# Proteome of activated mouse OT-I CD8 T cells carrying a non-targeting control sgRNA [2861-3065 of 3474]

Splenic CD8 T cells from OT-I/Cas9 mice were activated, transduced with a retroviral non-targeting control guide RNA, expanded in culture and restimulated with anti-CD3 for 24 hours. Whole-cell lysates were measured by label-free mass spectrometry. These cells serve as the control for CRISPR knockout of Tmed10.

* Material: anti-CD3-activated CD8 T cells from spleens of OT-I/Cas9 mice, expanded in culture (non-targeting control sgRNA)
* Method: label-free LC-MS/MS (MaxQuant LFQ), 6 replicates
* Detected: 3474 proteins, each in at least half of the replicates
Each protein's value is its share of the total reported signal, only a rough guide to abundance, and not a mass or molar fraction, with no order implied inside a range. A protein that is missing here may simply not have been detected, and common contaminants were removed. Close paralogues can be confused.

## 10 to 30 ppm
gene name	protein name
Abcc1	Multidrug resistance-associated protein 1
Abhd11	sn-1-specific diacylglycerol lipase ABHD11
Abr	Active breakpoint cluster region-related protein
Add3	Gamma-adducin
Aebp2	Zinc finger protein AEBP2
Aen	Apoptosis-enhancing nuclease
Aga	N(4)-(beta-N-acetylglucosaminyl)-L-asparaginase
Agap2	Arf-GAP with GTPase, ANK repeat and PH domain-containing protein 2
Ahsa2	Activator of 90 kDa heat shock protein ATPase homolog 2
Akr7a2	Aflatoxin B1 aldehyde reductase member 2
Amfr	E3 ubiquitin-protein ligase AMFR
Ankrd52	Serine/threonine-protein phosphatase 6 regulatory ankyrin repeat subunit C
Ap3s1	AP-3 complex subunit sigma-1
Apaf1	Apoptotic protease-activating factor 1
Apobr	Apolipoprotein B receptor
Asah1	Acid ceramidase
Atad2	ATPase family AAA domain-containing protein 2
Bcl11b	B-cell lymphoma/leukemia 11B
Bcl2l13	Bcl-2-like protein 13
Bnip1	Vesicle transport protein SEC20
Btf3l4	Transcription factor BTF3 homolog 4
Bud23	18S rRNA (guanine-N(7))-methyltransferase
Cactin	Splicing factor Cactin
Casc3	Protein CASC3
Ccdc22	Coiled-coil domain-containing protein 22
Ccdc93	Coiled-coil domain-containing protein 93
Cd2ap	CD2-associated protein
Cdk5rap3	CDK5 regulatory subunit-associated protein 3
Cdkn2aip	CDKN2A-interacting protein
Cep250	Centrosome-associated protein CEP250
Chaf1a	Chromatin assembly factor 1 subunit A
Champ1	Chromosome alignment-maintaining phosphoprotein 1
Chchd6	MICOS complex subunit Mic25
Cirbp	Cold-inducible RNA-binding protein
Clybl	Citramalyl-CoA lyase, mitochondrial
Cobll1	Cordon-bleu protein-like 1
Cog2	Conserved oligomeric Golgi complex subunit 2
Cops6	COP9 signalosome complex subunit 6
Cpsf7	Cleavage and polyadenylation specificity factor subunit 7
Cpt2	Carnitine O-palmitoyltransferase 2, mitochondrial
Csnk2a2	Casein kinase II subunit alpha'
Cstf2t	Cleavage stimulation factor subunit 2 tau variant
Ctdp1	RNA polymerase II subunit A C-terminal domain phosphatase
Ctss	Cathepsin S
Dcaf8	DDB1- and CUL4-associated factor 8
Dennd4c	DENN domain-containing protein 4C
Dffa	DNA fragmentation factor subunit alpha
Dgka	Diacylglycerol kinase alpha
Dhps	Deoxyhypusine synthase
Dhrs7	Dehydrogenase/reductase SDR family member 7
Dido1	Death-inducer obliterator 1
Dis3l2	DIS3-like exonuclease 2
Dlg1	Disks large homolog 1
Dmac2	Distal membrane-arm assembly complex protein 2
Dmap1	DNA methyltransferase 1-associated protein 1
Dnaaf10	Dynein axonemal assembly factor 10
Dok1	Docking protein 1
Dusp3	Dual specificity protein phosphatase 3
Ehbp1l1	EH domain-binding protein 1-like protein 1
Ehd4	EH domain-containing protein 4
Ehmt1	Histone-lysine N-methyltransferase EHMT1
Ehmt2	Histone-lysine N-methyltransferase EHMT2
Elmo2	Engulfment and cell motility protein 2
Elp2	Elongator complex protein 2
Eml3	Echinoderm microtubule-associated protein-like 3
Epn1	Epsin-1
Ercc1	DNA excision repair protein ERCC-1
Eri1	3'-5' exoribonuclease 1
Eurl	Protein EURL homolog
Exoc1	Exocyst complex component 1
Exog	Nuclease EXOG, mitochondrial
Faim	Fas apoptotic inhibitory molecule 1
Flot2	Flotillin-2
Fnbp4	Formin-binding protein 4
Foxk2	Forkhead box protein K2
Foxp1	Forkhead box protein P1
Fpgs	Folylpolyglutamate synthase, mitochondrial
Gabpb2	GA-binding protein subunit beta-2
Gak	Cyclin-G-associated kinase
Gatd1	Glutamine amidotransferase-like class 1 domain-containing protein 1
Gclm	Glutamate--cysteine ligase regulatory subunit
Gdi1	Rab GDP dissociation inhibitor alpha
Gid8	Glucose-induced degradation protein 8 homolog
Gins4	DNA replication complex GINS protein SLD5
Git1	ARF GTPase-activating protein GIT1
Gmip	GEM-interacting protein
Gpatch4	G patch domain-containing protein 4
Gpkow	G-patch domain and KOW motifs-containing protein
Gsdmd	Gasdermin-D
Haus5	HAUS augmin-like complex subunit 5
Helb	DNA helicase B
Hip1	Huntingtin-interacting protein 1
Hpcal1	Hippocalcin-like protein 1
Iah1	Isoamyl acetate-hydrolyzing esterase 1 homolog
Idh1	Isocitrate dehydrogenase [NADP] cytoplasmic
Ifi204	Interferon-activable protein 204
Ilvbl	2-hydroxyacyl-CoA lyase 2
Inpp1	Inositol polyphosphate 1-phosphatase
Ints5	Integrator complex subunit 5
Ints9	Integrator complex subunit 9
Isca2	Iron-sulfur cluster assembly 2 homolog, mitochondrial
Isg20l2	Interferon-stimulated 20 kDa exonuclease-like 2
Kat7	Histone acetyltransferase KAT7
Kdm2a	Lysine-specific demethylase 2A
Kif23	Kinesin-like protein KIF23
Kif2c	Kinesin-like protein KIF2C
Mafg	Transcription factor MafG
Mapk14	Mitogen-activated protein kinase 14
Med17	Mediator of RNA polymerase II transcription subunit 17
Mettl1	tRNA (guanine-N(7)-)-methyltransferase
Mrpl16	Large ribosomal subunit protein uL16m
Mrpl47	Large ribosomal subunit protein uL29m
Mrps14	Small ribosomal subunit protein uS14m
Mrps18b	Small ribosomal subunit protein mS40
Mrrf	Ribosome-recycling factor, mitochondrial
Ndufaf7	Protein arginine methyltransferase NDUFAF7, mitochondrial
Ndufv3	NADH dehydrogenase [ubiquinone] flavoprotein 3, mitochondrial
Necap2	Adaptin ear-binding coat-associated protein 2
Nfatc1	Nuclear factor of activated T-cells, cytoplasmic 1
Nit2	Omega-amidase NIT2
Nol9	Polynucleotide 5'-hydroxyl-kinase NOL9
Nrbp1	Nuclear receptor-binding protein
Nsrp1	Nuclear speckle splicing regulatory protein 1
Obi1	ORC ubiquitin ligase 1
Odr4	Protein odr-4 homolog
Orc1	Origin recognition complex subunit 1
Pacs1	Phosphofurin acidic cluster sorting protein 1
Pals2	Protein PALS2
Papola	Poly(A) polymerase alpha
Parn	Poly(A)-specific ribonuclease PARN
Parp14	Protein mono-ADP-ribosyltransferase PARP14
Paxbp1	PAX3- and PAX7-binding protein 1
Pcca	Propionyl-CoA carboxylase alpha chain, mitochondrial
Pex19	Peroxisomal biogenesis factor 19
Pgm2	Phosphopentomutase
Plcg2	1-phosphatidylinositol 4,5-bisphosphate phosphodiesterase gamma-2
Polr1d	DNA-directed RNA polymerases I and III subunit RPAC2
Polr1e	DNA-directed RNA polymerase I subunit RPA49
Pomp	Proteasome maturation protein
Ppa2	Inorganic pyrophosphatase 2, mitochondrial
Prkcd	Protein kinase C delta type
Prmt1	Protein arginine N-methyltransferase 1
Ptpmt1	Phosphatidylglycerophosphatase and protein-tyrosine phosphatase 1
Q3U6N9	UPF0488 protein C8orf33 homolog
Rab3gap1	Rab3 GTPase-activating protein catalytic subunit
Rabggta	Geranylgeranyl transferase type-2 subunit alpha
Rap1a	Ras-related protein Rap-1A
Rap2c	Ras-related protein Rap-2c
Rbm5	RNA-binding protein 5
Rhof	Rho-related GTP-binding protein RhoF
Riok2	Serine/threonine-protein kinase RIO2
Rpap1	RNA polymerase II-associated protein 1
Samd9l	Sterile alpha motif domain-containing protein 9-like
Scaf1	Splicing factor, arginine/serine-rich 19
Sel1l	Protein sel-1 homolog 1
Selenos	Selenoprotein S
Setd7	Histone-lysine N-methyltransferase SETD7
Sfxn3	Sideroflexin-3
Sike1	Suppressor of IKBKE 1
Slc2a3	Solute carrier family 2, facilitated glucose transporter member 3
Slu7	Pre-mRNA-splicing factor SLU7
Smc6	Structural maintenance of chromosomes protein 6
Snapin	SNARE-associated protein Snapin
Sp1	Transcription factor Sp1
Stk17b	Serine/threonine-protein kinase 17B
Stn1	CST complex subunit STN1
Stub1	E3 ubiquitin-protein ligase CHIP
Stx5	Syntaxin-5
Sumf2	Inactive C-alpha-formylglycine-generating enzyme 2
Supv3l1	ATP-dependent RNA helicase SUPV3L1, mitochondrial
Svil	Supervillin
Sytl2	Synaptotagmin-like protein 2
Taf6	Transcription initiation factor TFIID subunit 6
Taf9	Transcription initiation factor TFIID subunit 9
Tbc1d2b	TBC1 domain family member 2B
Tbcel	Tubulin-specific chaperone cofactor E-like protein
Tbl1x	F-box-like/WD repeat-containing protein TBL1X
Tbrg4	FAST kinase domain-containing protein 4
Thoc2	THO complex subunit 2
Thoc3	THO complex subunit 3
Thoc5	THO complex subunit 5 homolog
Thoc6	THO complex subunit 6 homolog
Timm10b	Mitochondrial import inner membrane translocase subunit Tim10 B
Tmem214	Transmembrane protein 214
Tox4/Tox3	TOX high mobility group box family member 4
Tp53bp1	TP53-binding protein 1
Tp53rkb	EKC/KEOPS complex subunit Tp53rkb
Trafd1	TRAF-type zinc finger domain-containing protein 1
Trmt1	tRNA (guanine(26)-N(2))-dimethyltransferase
Uap1	UDP-N-acetylhexosamine pyrophosphorylase
Ube2e1	Ubiquitin-conjugating enzyme E2 E1
Ube3a	Ubiquitin-protein ligase E3A
Ubxn6	UBX domain-containing protein 6
Uqcc2	Ubiquinol-cytochrome c reductase complex assembly factor 2
Usp16	Ubiquitin carboxyl-terminal hydrolase 16
Usp19	Ubiquitin carboxyl-terminal hydrolase 19
Usp24	Ubiquitin carboxyl-terminal hydrolase 24
Wdr26	WD repeat-containing protein 26
Wdr37	WD repeat-containing protein 37
Wdr44	WD repeat-containing protein 44
Wdr70	WD repeat-containing protein 70
Zbtb7a	Zinc finger and BTB domain-containing protein 7A
Zcchc10	Zinc finger CCHC domain-containing protein 10
Znf512	Zinc finger protein 512
Znhit6	Box C/D snoRNA protein 1